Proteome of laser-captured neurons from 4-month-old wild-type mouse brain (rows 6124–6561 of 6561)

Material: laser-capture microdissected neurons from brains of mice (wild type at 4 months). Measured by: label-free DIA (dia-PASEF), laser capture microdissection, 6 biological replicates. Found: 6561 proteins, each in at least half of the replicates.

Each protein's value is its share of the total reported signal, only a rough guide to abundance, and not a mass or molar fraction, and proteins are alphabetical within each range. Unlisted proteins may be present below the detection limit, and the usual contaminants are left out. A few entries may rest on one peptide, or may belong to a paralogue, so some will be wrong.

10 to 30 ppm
  A0A097PUD0, Anti-dectin-1 15E2 light chain
  Aar2
  Abcd1
  Abl1
  Ace
  Actr8
  Adat2
  Adhfe1
  Adipor1
  Akap11
  Akap6
  Alg13
  Amdhd2
  Ankhd1
  Ankrd27
  Ankrd44
  Arap1
  Bbs7
  BC004004
  Bccip
  Camk2n2
  Ccdc50
  Cdc37l1
  Cdc42ep1
  Cdyl2
  Cfap410
  Cnep1r1
  Col6a1
  Cop1
  Crybb1
  Csad
  Csf1r
  Cth
  Ctsl
  Ctu1
  Dennd4c
  Dhps
  Dnttip1
  Dpagt1
  Dpf1
  Drp2
  Eloa
  Elp6
  Enpp1
  Entpd1
  Eri3
  Evpl
  Fam163b
  Fam217b
  Fbxo38
  Fcho2
  Fkbp11
  Fkrp
  Frmd5
  Fxyd6
  Gab2
  Galnt14
  Garem1
  Gjb6
  Glb1
  Glt1d1
  Gm3055
  Gpatch11
  Gpr155
  Grwd1
  Gsdma2
  H1-3
  Herc2
  Hmgn2
  Hook2
  Hp
  Ift172
  Igtp
  Il1rapl2
  Inpp4b
  Ip6k1
  Irak1
  Jak2
  Jam2
  Kcnh7
  Kcnj2
  Kctd1
  Kdm5a
  Kdm5c
  Khdc4
  Kif5b
  Klhdc9
  Kptn
  Lmbrd1
  Lpp
  Lrfn3
  LRWD1
  Lsm8
  Man2a1
  Map3k12
  Map3k20
  Meak7
  Med11
  Mon1b
  Mpp7
  Mrpl2
  Mrpl52
  Mrpl55
  Mtfmt
  Mttp
  Mzt2
  Nalcn
  Nfyb
  Nipbl
  Nol11
  Nol4l
  Nol8
  Npr3
  Nsd3
  Nudt16
  Nudt17
  Nup42
  Ogfod1
  Or5j1
  Otub2
  Panx2
  Parvb
  Pbx1
  Pcdh19
  Pcdhga8
  Pcdhgb7
  Pcnx1
  Pdcl3
  Pde8a
  Peg3
  Pex3
  Pgk2
  Phactr4
  Phc3
  Phf6
  Pik3c2a
  Pin4
  Pipox
  Plekho2
  Plxdc1
  Pmm2
  Pofut1
  Polr2j
  Polr2m
  Ppil3
  Ppp1r11
  Prr18
  Psmd10
  Ptcd1
  Ptpn6
  Pwp1
  Pym1
  Q3TQI7, Splicing factor C9orf78 homolog
  Q3U452, ATP synthase subunit alpha
  Q9CPS8, Small membrane A-kinase anchor protein
  Q9CWB7, Glutaredoxin-like protein C5orf63 homolog
  Rabl2
  Rbm28
  Rcor3
  Rfc1
  Rfx2/Rfx3
  Ring1
  Rnf213
  Rpp14
  Rpusd3
  Rrn3
  Rrp1
  Rspry1
  Samd4b
  Sbf2
  Scube1
  Serpina1e
  Sfn
  Sfswap
  Sh3pxd2a
  Shisa6
  Sirpa
  Slc18a2
  Slc25a35
  Slc2a6
  Slc35g2
  Slc5a7
  Smad4
  Smap
  Smn1
  Snap23
  Sox5
  Spred3
  Sptlc2
  Sra1
  Sstr3
  Stard5
  Steap3
  Supt7l
  Szt2
  Tacc2
  Tagln
  Tatdn1
  Tbc1d25
  Tcof1
  Tfb1m
  Tle3
  Tmco3
  Tmem168
  Tnfrsf21
  Tns3
  Tp53bp2
  Trim66
  Trpc4
  Trpc4ap
  Trpm3
  Tsen15
  Ttc27
  Txnrd2
  Ube2j2
  Ulk2
  Uqcrc1
  Usp30
  Utp14a
  Vma12
  Vstm2l
  Wdr3
  Wdr75
  Wsb2
  Ybx3
  Yeats4
  Zc3h4
  Zc3h7a
  Zdhhc3
  Zfand2b
  Znf281
  Znf318
  Znf598

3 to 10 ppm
  1500009L16Rik
  1810009N02Rik
  Aasdhppt
  Adam15
  Adap2
  Agt
  Aldh16a1
  Alkbh5
  Ambra1
  Ankrd45
  Ap5b1
  Arfrp1
  Arhgap17
  Arhgap20
  Arhgap27
  Arhgef40
  Arl4c
  Armcx4
  Atf7ip
  Bend5
  Bmal1
  Brd1
  Brd7
  Brd9
  Brinp3
  Capn10
  Cbx1
  Ccdc43
  Cdh7
  Cmss1
  Cops9
  Cptp
  Crls1
  Crppa
  Csdc2
  Dcaf12l1
  Ddt
  Ddx59
  Dixdc1
  Dusp12
  Ebag9
  Egln1
  Ehmt2
  Eif1a
  Emc9
  Eps8l2
  Ercc2
  Esam
  Evi2a
  Fahd1
  Fam117b
  Fam124a
  Fam151b
  Fat1
  Fggy
  Foxj3
  Foxo3
  Fxr2
  Ggt5
  Gm2a
  Gmcl1
  Gnb3
  Gnpnat1
  Gpr26
  Grb14
  Gstm4
  Gtf2h3
  H2-D1
  Hdac8
  Hmbs
  Hmga1
  Hmgn3
  IGHG2
  Ighmbp2
  Itga7
  Kansl3
  Kcnd1
  Kcnh2
  Kcnk1
  Kctd21
  Kctd7
  Kiaa2013
  Kif1c
  Klf13
  Klhl6
  Kmt2a
  Kmt2d
  Lipt2
  Lmo3
  Lpin2
  Lrfn2
  Lrrc41
  Man2b1
  Map3k13
  Map4k4
  Map4k5
  Memo1
  Mettl14
  Mfsd5
  Minar2
  Mrpl33
  Mrps18b
  Mrtfa
  Mtap
  Mtnd4l
  Ncf2
  Nelfe
  Nnt
  Nsa2
  P2rx7
  Pacc1
  Pdcl
  Pde1c
  Pdzd2
  Phf3
  Pik3cd
  Plpp1
  Polr2d
  Ppp1r16a
  Psen1
  Ptp4a3
  Ptprr
  Pwwp3a
  Q3TBP4, N-terminal amino-acid N(alpha)-acetyltransferase NatA
  Q6XVF5, PSD-95 alpha 2b
  Rab3ip
  Rabl3
  Rapgef5
  Rbm33
  Rc3h1
  Rftn1
  Rhbdd3
  Rsrc2
  Samd1
  Saysd1
  Scg5
  Scn5a
  Scpep1
  Sdf4
  Sdsl
  Sema3e
  Serpinc1
  Serpinf1
  Sgf29
  Shf
  Slc18a3
  Slc20a2
  Slc22a4
  Slc25a17
  Slc25a24
  Slc35e2a
  Slc36a4
  Slc4a10
  Slc7a6
  Slit2
  Sntg1
  Srebf2
  Ss18l1
  St8sia1
  Stard3
  Synm
  Taf5
  Tbc1d4
  Tbc1d8b
  Tfb2m
  Tmem115
  Tmem130
  Tmem131
  Tmem145
  Tmtc1
  Tpgs2
  Tprn
  Trex1
  Tspan15
  Tut7
  Ube2j1
  Ubtd2
  Unc13b
  Usp12
  Usp21
  Usp43
  Vangl2
  Vps37a
  Vwa5b2
  Vwf
  Wdr35
  Xkr7
  Ybx1
  Zmym3
  Zmynd11
  Znf22
  Znf865

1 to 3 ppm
  Ap1ar
  Diablo
  Fam222b
  Gjc3
  Lynx1
  Nos1ap
  Ppp1r14c
  Q8R3Y5, Uncharacterized protein C19orf47 homolog
  Tmem106c
  Tspan5
  Zfp707

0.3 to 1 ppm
  Q9D7E4, UPF0449 protein C19orf25 homolog
  Sox10